== Vibrio cholerae viuA (Ferric vibriobactin receptor ViuA) ==

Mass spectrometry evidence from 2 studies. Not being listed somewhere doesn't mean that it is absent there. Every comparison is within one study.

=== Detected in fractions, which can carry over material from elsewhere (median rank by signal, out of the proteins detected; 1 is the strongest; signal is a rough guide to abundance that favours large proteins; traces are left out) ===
cultured cells, membranes; #36 of 1700 (1 study)

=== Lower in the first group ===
isolated membrane fraction of Vibrio cholerae N16961 grown in LB broth; rssP::kan mutant vs wild type: 21-fold (n=2)
Vibrio cholerae cells; rpoN knockout vs wild type: 1.6-fold (n=4)